# Tor1a (Torsin-1A), Mus musculus [Q9ER39]

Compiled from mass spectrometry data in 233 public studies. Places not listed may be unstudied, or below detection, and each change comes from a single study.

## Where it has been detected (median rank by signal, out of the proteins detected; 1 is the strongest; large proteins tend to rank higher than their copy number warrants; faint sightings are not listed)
- urine [no. 560 of 2000 (1 study)]
- KP-1 cells [no. 1000 of 3600 (1 study)]
- KPK cells [no. 1100 of 3700 (1 study)]
- adipose tissue [no. 1900 of 6500 (1 study)]
- hepatocytes [no. 1900 of 6600 (3 studies, 1800 to 2700)]
- bone marrow inflammatory monocytes [no. 2000 of 6700 (1 study)]
- MIN6 cells [no. 2400 of 8300 (1 study)]
- mini-oocytes [no. 2100 of 6000 (1 study)]
- Hoxb8-derived neutrophils [no. 1700 of 3900 (1 study)]
- podocytes [no. 2300 of 7400 (1 study)]
- bone marrow neutrophils [no. 1700 of 4100 (2 studies, 1300 to 2200)]
- spinal cord macrophages [no. 2600 of 8400 (1 study)]
- splenic red pulp macrophages [no. 2300 of 6400 (1 study)]
- immortalized bone marrow-derived macrophages [no. 2200 of 5100 (1 study)]
- colon epithelial cells [no. 2500 of 6800 (3 studies, 2200 to 3700)]
- lung fibroblasts [no. 2600 of 7100 (1 study)]
- MutuDC cells [no. 2500 of 6400 (1 study)]
- IMG microglial cells [no. 2800 of 7700 (2 studies, 2000 to 3500)]
- liver-recruited macrophages [no. 2200 of 4600 (1 study)]
- LLC cells [no. 2400 of 5500 (1 study)]
- cytotoxic T cells [no. 2700 of 6800 (3 studies, 2200 to 4500)]
- Th2 cells [no. 2800 of 7200 (2 studies, 2000 to 3700)]
- dentate gyrus [no. 2300 of 4700 (1 study)]
- pancreatic islets [no. 3200 of 8400 (3 studies, 3200 to 3300)]
- bone marrow-derived dendritic cells [no. 1800 of 2600 (1 study)]
- small cell lung cancer cells [no. 2700 of 5700 (1 study)]
- bone marrow-derived macrophages [no. 2800 of 6300 (5 studies, 2400 to 3800)]
- ovary [no. 3100 of 7900 (1 study)]
- GT1-7 cells [no. 2200 of 3700 (1 study)]
- fibroblasts [no. 3300 of 7900 (1 study)]
- embryo head [no. 3200 of 7400 (1 study)]
- dorsal root ganglion [no. 3300 of 7600 (2 studies, 1700 to 5000)]
- lung neutrophils [no. 2500 of 4200 (1 study)]
- epididymal white adipose tissue [no. 3100 of 6200 (3 studies, 2700 to 3600)]
- cortex [no. 3200 of 6700 (1 study)]
- gonadal white adipocytes [no. 3400 of 7600 (1 study)]
- activated B cells [no. 3500 of 7800 (2 studies, 2700 to 4200)]
- hippocampal neurons [no. 3600 of 8000 (1 study)]
- B cells [no. 3300 of 6800 (2 studies, 2900 to 3600)]
- liver [no. 3000 of 5700 (54 studies, middle half 2400 to 3600)]
- peritoneal macrophages [no. 3300 of 6800 (1 study)]
- full-grown oocytes [no. 2600 of 4200 (1 study)]
- B16 cells [no. 3000 of 5600 (1 study)]
- spermatogonia [no. 2700 of 4600 (1 study)]
- gonadal adipose tissue [no. 3200 of 6400 (1 study)]
- preosteoclasts [no. 3000 of 5600 (1 study)]
- microglia [no. 3300 of 6700 (6 studies, 3000 to 4700)]
- subcutaneous adipose tissue [no. 3800 of 8700 (1 study)]
- astrocytes [no. 3400 of 6800 (2 studies, 3100 to 3700)]
- CD4+ T cells [no. 3500 of 7100 (5 studies, 2200 to 4900)]
- visceral adipose tissue [no. 4000 of 8700 (1 study)]
- glomeruli [no. 4200 of 9700 (1 study)]
- alveolar macrophages [no. 2700 of 4000 (1 study)]
- cultured microglia [no. 3600 of 7000 (1 study)]
- blood progenitor cells [no. 3900 of 8300 (1 study)]
- subcutaneous white adipose tissue [no. 3700 of 7100 (2 studies, 3500 to 3900)]
- brain endothelial cells [no. 3700 of 7200 (1 study)]
- γδT17 cells [no. 3400 of 6100 (1 study)]
- T cells [no. 3800 of 7400 (1 study)]
- lung [no. 4100 of 8400 (3 studies, 2200 to 5200)]
- AML cells [no. 3400 of 5600 (1 study)]
- RAW264.7 cells [no. 3100 of 4900 (3 studies, 1700 to 4200)]
- hepatoma cells [no. 4200 of 8600 (1 study)]
- neocortex [no. 3200 of 5100 (1 study)]
- pelvis [no. 3500 of 6100 (1 study)]
- embryonic fibroblasts [no. 3800 of 6900 (11 studies, middle half 3000 to 3900)]
- pancreas [no. 3900 of 7400 (2 studies, 3600 to 4200)]
- embryonic stem cells [no. 3800 of 7000 (8 studies, middle half 3400 to 4700)]
- pericytes [no. 3300 of 5000 (1 study)]
- Th17 cells [no. 3600 of 6000 (1 study)]
- CD8+ T cells [no. 3800 of 6900 (9 studies, middle half 3100 to 3900)]
- neural progenitor cells [no. 3700 of 6300 (1 study)]
- bEnd.3 cells [no. 3500 of 5600 (1 study)]
- spleen [no. 4100 of 7800 (8 studies, middle half 3700 to 4500)]
- J774A.1 cells [no. 3600 of 5900 (1 study)]
- brown adipose tissue [no. 4200 of 7900 (1 study)]
- cardiomyocytes [no. 3600 of 5500 (1 study)]
- diaphragm [no. 3800 of 6100 (1 study)]
- mIMCD3 cells [no. 3600 of 5400 (1 study)]
- marginal zone B cells [no. 3400 of 4900 (1 study)]
- splenic marginal zone B cells [no. 3400 of 4900 (1 study)]
- testis [no. 4500 of 8400 (3 studies, 3300 to 4800)]
- brain [no. 4300 of 7500 (5 studies, 3200 to 6600)]
- lung tumor [no. 3700 of 5500 (1 study)]
- intestinal epithelial cells [no. 4200 of 7300 (1 study)]
- intestine [no. 4400 of 8000 (1 study)]
- B16-F10 cells [no. 4300 of 7400 (1 study)]
- kidney tubules [no. 4000 of 6600 (1 study)]
- hippocampus [no. 4100 of 6800 (7 studies, 3300 to 5200)]
- BV-2 cells [no. 3900 of 6200 (3 studies, 3000 to 4000)]
- forearm bone [no. 4000 of 6400 (1 study)]
- cerebellum [no. 4100 of 6600 (3 studies, 3900 to 4600)]
- hypothalamus [no. 4000 of 6300 (2 studies)]
- kidney [no. 4300 of 7400 (5 studies, 3800 to 5900)]
- pancreatic cancer cells [no. 4300 of 7100 (1 study)]
- hematopoietic progenitor cells [no. 4200 of 6600 (1 study)]
- thymus [no. 4600 of 7900 (2 studies, 4100 to 5100)]
- cortical neurons [no. 4300 of 6900 (3 studies, 3100 to 5100)]
- liver sinusoidal endothelial cells [no. 4200 of 6500 (1 study)]
- bone marrow [no. 4600 of 7600 (2 studies, 3600 to 5500)]
- colon [no. 4900 of 8700 (2 studies)]
- Hepa 1-6 cells [no. 4600 of 7800 (1 study)]
- C2C12 cells [no. 4500 of 7200 (1 study)]
- round spermatids [no. 4400 of 7000 (1 study)]
- lymph node T cells [no. 4500 of 7000 (1 study)]
- ML-1 cells [no. 4500 of 7000 (1 study)]
- NIH-3T3 cells [no. 4400 of 6800 (1 study)]
- cerebral cortex [no. 4600 of 7200 (3 studies, 4400 to 4700)]
- stomach [no. 4800 of 7700 (3 studies, 4800 to 5800)]
- large intestine [no. 4700 of 7300 (1 study)]
- pluripotent stem cells [no. 4600 of 7000 (1 study)]
- kidney glomerulus [no. 5200 of 8800 (1 study)]
- spermatocytes [no. 4700 of 7000 (1 study)]
- small intestine [no. 4800 of 6900 (1 study)]
- forebrain [no. 5100 of 7600 (1 study)]
- primary neurons [no. 5800 of 9200 (1 study)]

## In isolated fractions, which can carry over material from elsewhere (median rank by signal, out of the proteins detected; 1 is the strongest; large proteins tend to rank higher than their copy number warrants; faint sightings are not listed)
- brain, extracellular vesicles [no. 580 of 3700 (1 study)]
- bone marrow, membranes [no. 1300 of 8500 (1 study)]
- mesothelial cells, membranes [no. 1700 of 6000 (1 study)]

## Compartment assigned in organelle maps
- endoplasmic reticulum and golgi apparatus [E14TG2a cells]
- endoplasmic reticulum [cortical neurons]

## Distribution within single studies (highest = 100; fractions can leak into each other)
- liver 100, kidney 55, brain 41
- fractions of neural stem cells: nucleus 100, whole 99, cytosol 28
- fractions of 4T1 cells: motile vesicles 100, blebbisomes 38, 2800 g pellet 30, large extracellular vesicles 15, down to small extracellular vesicles 12

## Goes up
- CD3/CD28 activation for 24 h vs non-stimulated, empty vector, in primary CD4+ T cells from mice transduced with an empty vector: 1.5x (n=4)
- CD3/CD28 activation for 48 h vs non-stimulated, empty vector, in primary CD4+ T cells from mice transduced with an empty vector: 1.7x (n=4)
- Ant2 knockout vs wild type, in CD8 T cells from spleen of mice: quantified only in Ant2 knockout (n=5)
- Beng50 vs untreated, wild-type cells, in cultured mouse cells with wild-type ZNG1: quantified only in WT Beng50 (n=4)
- Usp30 knockout vs wild type, IL-2 maintained, in in vitro activated cytotoxic T lymphocytes from mouse, maintained in IL-2: 1.7x (n=4)
- CYLD-deficient vs wild-type, day 3 of reprogramming, in mouse embryonic fibroblasts and early iPSC colonies during reprogramming with Yamanaka factors: 1.7x (n=3)
- CYLD-deficient vs wild-type, day 4 of reprogramming, in mouse embryonic fibroblasts and early iPSC colonies during reprogramming with Yamanaka factors: 1.9x (n=3)
- Clpp knockout vs control, both with non-targeting siRNA, in immortalized mouse embryonic fibroblasts: quantified only in CLPP KO (n=3)
- Clpp knockout plus Lonp1 knockdown vs control, in immortalized mouse embryonic fibroblasts: quantified only in CLPP KO + LONP1 KD (n=3)
- 2i + LIF medium vs serum + LIF medium, in 46C mouse embryonic stem cells: 1.6x (n=2)
- day 4 neutrophils vs day 0 progenitors, control cells, in neutrophils differentiated from mouse Hoxb8 cells for 4 days vs mouse Hoxb8 cell-derived progenitors, before differentiation: 4.1x (n=3)
- differentiated enterocyte-like state (Wnt inhibition with IWP-2) vs crypt-like state (Wnt stimulation with CHIR99021), in mini-gut organoids grown from mouse Lgr5+ intestinal stem cells in Matrigel: 1.5x (n=3)
- differentiated (Wnt inhibition, IWP-2) vs crypt-like (Wnt stimulation, CHIR99021), in mini-gut organoids grown in Matrigel from mouse Lgr5+ intestinal stem cells: 1.5x (n=3)
- hepatocyte-specific Atg7 knockout vs control, in cytoplasmic fraction of livers from 3-month-old C57BL/6 mice: 4.1x
- hepatocyte Atg7 knockout with p62 S351A vs control, in cytoplasmic fraction of livers from 3-month-old C57BL/6 mice: 2.6x
- hepatocyte Atg7 knockout with p62 T352A vs control, in cytoplasmic fraction of livers from 3-month-old C57BL/6 mice: 1.8x
- 4F mini-oocytes (day 21) vs in vivo fully grown oocytes, in oocyte-like cells (mini-oocytes) induced in culture from mouse embryonic stem cells vs fully grown oocytes collected from ovaries of mice: 2.2x (n=3)
- 8F mini-oocytes (day 21) vs in vivo fully grown oocytes, in oocyte-like cells (mini-oocytes) induced in culture from mouse embryonic stem cells vs fully grown oocytes collected from ovaries of mice: 2.2x (n=3)
- Pkp2 conditional knockout vs control, in right ventricle of mice: 1.7x (n=5)
- zygotene vs leptotene spermatocytes, in sorted male germ cells from mouse testis: 1.5x (n=3)
- early diplotene vs late pachytene spermatocytes, in sorted male germ cells from mouse testis: 1.7x (n=3)

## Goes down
- trametinib plus nintedanib (3 days) vs untreated, in secreted proteins in concentrated culture supernatant of mouse 9091 pancreatic cancer cells: 4.2x (n=3)
- trametinib plus nintedanib (7 days) vs untreated, in secreted proteins in concentrated culture supernatant of mouse 9091 pancreatic cancer cells: 4.6x (n=3)
- anti-IgM (40 h) vs naive, in B cells purified from lymph nodes of adult C57BL/6 mice: 1.5x (n=3)
- anti-IgM + anti-CD40 (40 h) vs naive, in B cells purified from lymph nodes of adult C57BL/6 mice: 1.7x (n=3)
- day 3 vs day 0 of reprogramming, wild-type, in mouse embryonic fibroblasts and early iPSC colonies during reprogramming with Yamanaka factors: 2.4x (n=3)
- p62 T352A knock-in vs p62 wild type, both with hepatocyte Atg7 knockout, in cytoplasmic fraction of livers from 3-month-old C57BL/6 mice: 2.3x
- IL-4 vs untreated, in cultured primary mouse mast cells: 1.8x (n=4)
- IgE and IL-4 vs untreated, in cultured primary mouse mast cells: 1.8x (n=4)
- Ndufs4 knockout vs non-targeting control, in allograft tumors of mouse melanoma cells grown in C57BL/6 mice: 1.5x (n=4)
- BB94 vs DMSO, in conditioned medium of cultured pancreatic cancer cells derived from KPCP mouse tumors: 1.9x (n=3)

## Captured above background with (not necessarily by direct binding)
- biotin added vs no biotin, after yeast cell uptake, in streptavidin pull-downs from mouse MuTuDC dendritic cells expressing TurboID-IRAP: quantified only in with biotin (n=4)

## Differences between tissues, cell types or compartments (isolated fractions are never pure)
- MoVes vs small EVs, in extracellular vesicles from mouse 4T1 breast cancer cells: 9.6x higher (n=3)
- MoVes vs large EVs, in extracellular vesicles from mouse 4T1 breast cancer cells: 5.9x higher (n=3)
- kidney vs liver, ZT4, in Mus musculus nuclear extract: 1.8x lower (n=3)
- kidney vs liver, ZT7, in Mus musculus nuclear extract: 2.2x lower (n=3)
- kidney vs liver, ZT10, in Mus musculus nuclear extract: 2.2x lower (n=3)
- liver vs brain, in Mus musculus: 2.4x higher (n=2)
- lung vs liver, ZT10, in Mus musculus nuclear extract: 2.2x lower (n=3)
- nucleus vs cytosol, in mouse neural stem cells: 3.4x higher (n=4)
- pDC vs cDC1, in Mus musculus: 1.7x lower (n=4)
- pDC vs cDC2, in Mus musculus: 1.6x lower (n=4)